Title: CPK5 (Calcium-dependent protein kinase 5), Arabidopsis thaliana

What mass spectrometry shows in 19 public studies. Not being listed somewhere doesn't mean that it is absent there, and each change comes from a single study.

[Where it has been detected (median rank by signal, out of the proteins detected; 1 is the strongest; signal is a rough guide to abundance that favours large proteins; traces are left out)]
leaf epidermis [no. 1000 of 3700 (1 study)]
root [no. 1400 of 4700 (4 studies, 970 to 4300)]
seed [no. 1900 of 7800 (1 study)]
leaf epidermis (Arabidopsis thaliana with Fusarium graminearum) [no. 1400 of 3600 (1 study)]
rosette [no. 2100 of 4600 (2 studies, 2000 to 2200)]
seedling [no. 2400 of 5600 (6 studies, 1400 to 4200)]
shoot [no. 2100 of 4100 (2 studies, 1600 to 2500)]
whole plant [no. 2700 of 4900 (3 studies, 1500 to 5700)]

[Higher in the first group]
pNHP1 line vs wild type — leaves of 28-day-old Arabidopsis thaliana plants — 3.6-fold (n=3)
pNHP2 line vs wild type — leaves of 28-day-old Arabidopsis thaliana plants — 3.7-fold (n=3)
snap33-1 mutant vs wild type — 12-day-old Arabidopsis thaliana seedlings — 1.9-fold (n=3)
nitrogen starvation vs control with nitrogen — Arabidopsis thaliana Col-0 plants — 1.8-fold (n=4)

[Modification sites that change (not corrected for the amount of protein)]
S548 phosphorylation (Q38871): phosphate vs phosphate-starved — Arabidopsis thaliana suspension cell cultures — 8.2-fold higher (n=4)
T544 and/or S552 phosphorylation (Q38871): phosphate vs phosphate-starved — Arabidopsis thaliana suspension cell cultures — 16-fold higher (n=4)
T544 and/or S552 phosphorylation (Q38871): phosphite vs phosphate-starved — Arabidopsis thaliana suspension cell cultures — 11-fold higher (n=3)